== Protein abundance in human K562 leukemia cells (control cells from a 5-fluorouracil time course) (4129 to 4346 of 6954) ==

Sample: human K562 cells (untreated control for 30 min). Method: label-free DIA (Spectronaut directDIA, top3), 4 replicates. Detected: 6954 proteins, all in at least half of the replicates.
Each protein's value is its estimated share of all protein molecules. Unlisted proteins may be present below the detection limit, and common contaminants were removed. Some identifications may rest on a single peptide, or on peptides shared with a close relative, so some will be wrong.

rank,gene,abundance (ppm)
4129,DFFB,16
4130,METTL16,16
4131,DMD,16
4132,SUN1,16
4133,CDCA8,16
4134,ABCC1,16
4135,ELP4,16
4136,PTK2B,16
4137,COMMD5,16
4138,GTF2H5,16
4139,MAFG,16
4140,OSTM1,16
4141,NDUFS4,16
4142,RAD18,16
4143,YJU2,16
4144,POLR2J/POLR2J2/POLR2J3,16
4145,NUSAP1,16
4146,TRIAP1,16
4147,DRAM2,16
4148,POGLUT1,16
4149,RBM3,16
4150,JTB,16
4151,NDUFB11,16
4152,SORBS1,16
4153,PCIF1,16
4154,RIPOR1,16
4155,GGPS1,16
4156,CFH,16
4157,MARCKS,16
4158,BRD2,16
4159,FOXK2,16
4160,STX6,16
4161,ENC1,16
4162,MID1IP1,16
4163,KANK1,16
4164,ANKZF1,16
4165,BRAT1,16
4166,UBAC2,16
4167,PNMT,16
4168,TIMM8A,16
4169,ANKS1A,16
4170,SCAF4,16
4171,KYAT1,16
4172,HEMK2,16
4173,ZNF451,16
4174,MTMR14,16
4175,MIS12,16
4176,TOR1AIP2,16
4177,STX8,16
4178,NME7,16
4179,UBL7,16
4180,BCL7A,16
4181,MLYCD,16
4182,POP4,16
4183,LIN9,16
4184,FBXO22,16
4185,CHMP3,16
4186,TM7SF3,16
4187,FKBP14,16
4188,N4BP1,16
4189,RETSAT,16
4190,CENPU,16
4191,GCAT,16
4192,TMED8,16
4193,RSF1,16
4194,FIRRM,16
4195,MAN1B1,16
4196,MIER1,16
4197,NUDT16,15
4198,HAPLN1,15
4199,ZMYM3,15
4200,ZNF346,15
4201,CCDC93,15
4202,ARIH2,15
4203,CCDC137,15
4204,KDM1B,15
4205,CCNT1,15
4206,NUDT19,15
4207,MFSD1,15
4208,NAA35,15
4209,EXOC8,15
4210,ARHGEF12,15
4211,CAMK2G,15
4212,NSMCE2,15
4213,COMTD1,15
4214,UQCR11,15
4215,ATG9A,15
4216,EXOC6,15
4217,PRMT9,15
4218,PROS1,15
4219,WIZ,15
4220,DPH2,15
4221,VIPAS39,15
4222,GEMIN6,15
4223,SQSTM1,15
4224,COMMD4,15
4225,TMEM30A,15
4226,MARS2,15
4227,CCDC25,15
4228,TBP,15
4229,TOX4,15
4230,PLEKHF2,15
4231,ACBD6,15
4232,ELP6,15
4233,MAP2K4,15
4234,EYA3,15
4235,DCAF1,15
4236,MED17,15
4237,NDUFAF6,15
4238,KNOP1,15
4239,DERPC,15
4240,DHX36,15
4241,CUSTOS,15
4242,NIF3L1,15
4243,AHCYL2,15
4244,FSAF1,15
4245,USP16,15
4246,TYW1,15
4247,MSTO1,15
4248,GPD2,15
4249,RBP5,15
4250,ZNRF2,15
4251,BPTF,15
4252,UTP23,15
4253,MED4,15
4254,KIF3A,15
4255,ARMCX3,15
4256,STX10,15
4257,BLOC1S4,15
4258,GHDC,15
4259,FADD,15
4260,SIRT2,15
4261,YIF1B,15
4262,KLHL22,15
4263,CMPK2,15
4264,HLCS,15
4265,TTC19,15
4266,SRBD1,15
4267,SKA3,15
4268,MAN2A2,15
4269,LSM11,15
4270,USP3,15
4271,NMNAT1,15
4272,COG8,15
4273,ACSL1,15
4274,PEX5,15
4275,RAD54L2,15
4276,B4GALT1,15
4277,CTDSPL2,15
4278,SSX2IP,15
4279,CUX1,15
4280,TMEM259,15
4281,UNC119,15
4282,XPNPEP3,15
4283,DUS2,15
4284,SLC5A6,15
4285,PRCC,15
4286,XPC,15
4287,ADO,15
4288,RBM19,15
4289,SNX11,15
4290,PAIP2,15
4291,POLR3E,15
4292,RPAP1,15
4293,SELENOI,15
4294,PHKA2,14
4295,GOLGA7,14
4296,LTBP4,14
4297,TMED3,14
4298,ASDURF,14
4299,ZCCHC3,14
4300,PYCARD,14
4301,RAPGEF6,14
4302,AP1S1,14
4303,TMEM50B,14
4304,RBPJ,14
4305,NIBAN1,14
4306,TNIK,14
4307,FAM3C,14
4308,COG3,14
4309,HAUS1,14
4310,SNX4,14
4311,LRRFIP2,14
4312,SETD1A,14
4313,CC2D1B,14
4314,DIPK2A,14
4315,SMIM7,14
4316,VPS50,14
4317,TRAPPC8,14
4318,PTPN12,14
4319,TPD52,14
4320,GALNT1,14
4321,TEX13C,14
4322,PPP3CC,14
4323,RING1,14
4324,KIF21A,14
4325,YIPF3,14
4326,MOSPD2,14
4327,HAUS5,14
4328,POFUT2,14
4329,XRN1,14
4330,KAT7,14
4331,PPP1R2,14
4332,BRD3,14
4333,PARVB,14
4334,MARK2,14
4335,HAUS6,14
4336,PHACTR4,14
4337,GMEB1,14
4338,GSTCD,14
4339,TBC1D24,14
4340,TMEM161A,14
4341,MRPS18A,14
4342,SLC30A9,14
4343,RNF123,14
4344,RBBP6,14
4345,SUN2,14
4346,TRIR,14